## Tc00.1047053506821.210, NADH-cytochrome b5 reductase, Trypanosoma cruzi [Q4DNM4]

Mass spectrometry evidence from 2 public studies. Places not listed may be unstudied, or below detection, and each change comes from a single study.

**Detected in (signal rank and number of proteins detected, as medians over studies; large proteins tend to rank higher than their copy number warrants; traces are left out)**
* epimastigotes — no. 370 of 7500 (1 study)
* cultured cells — no. 220 of 1900 (1 study)
* trypomastigotes — no. 320 of 3400 (1 study)
* cultured cells — no. 290 of 1900 (1 study)
* amastigotes — no. 890 of 4700 (1 study)

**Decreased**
* Trypanosoma cruzi CL Brener parasites; amastigote vs epimastigote stage: 3.2-fold (n=8)